# Cavia porcellus GFAP (IF rod domain-containing protein)

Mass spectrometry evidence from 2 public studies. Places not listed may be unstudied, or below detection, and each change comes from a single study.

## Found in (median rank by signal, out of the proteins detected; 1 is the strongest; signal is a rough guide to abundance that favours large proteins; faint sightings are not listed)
- cochlea | #340 of 1300 (1 study)
- sclera | #780 of 6100 (1 study)
- choroid | #4300 of 6700 (1 study)